Title: Rattus norvegicus Micos10 (MICOS complex subunit Mic10)

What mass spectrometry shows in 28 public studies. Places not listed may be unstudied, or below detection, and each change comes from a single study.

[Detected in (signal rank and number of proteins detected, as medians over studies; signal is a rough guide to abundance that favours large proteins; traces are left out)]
- right ventricle; #510 of 1000 (1 study)
- ovary; #940 of 2400 (1 study)
- kidney tubules; #1700 of 5900 (1 study)
- heart; #1600 of 4300 (8 studies, middle half 920 to 2300)
- hippocampus; #1400 of 3100 (3 studies, 690 to 3800)
- primary hepatocytes; #1200 of 2200 (1 study)
- bone marrow mesenchymal stromal cells; #2200 of 7300 (1 study)
- heart left ventricle; #1500 of 3300 (2 studies, 1400 to 1600)
- neocortex; #1500 of 3300 (1 study)
- glomerulus; #2300 of 6200 (1 study)
- liver; #2200 of 3400 (3 studies, 1500 to 2500)
- spinal cord; #2700 of 4900 (3 studies, 640 to 3600)
- cortical neurons; #2900 of 4700 (1 study)
- INS-1 cells; #3200 of 4600 (1 study)
- frontal cortex; #4400 of 6700 (1 study)

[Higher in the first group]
- membrane-enriched fraction of rat L6 myoblast cell line differentiated into myotubes | 3 days of differentiation vs undifferentiated myoblasts | 1.4× (n=3)
- membrane-enriched fraction of rat L6 myoblast cell line differentiated into myotubes | 7-day myotubes vs undifferentiated myoblasts | 1.9× (n=3)

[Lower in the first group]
- liver of adult female Wistar rats | pregnancy (day 18 of gestation) vs non-pregnant | 1.6× (n=7)

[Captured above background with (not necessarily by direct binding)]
- streptavidin pull-downs of pacSph-labelled sphingolipid-protein complexes from Sgpl1-knockout rat Ins1E cells | UV crosslinking vs no UV, after pacSph labelling | 5× (n=4, technical repeats)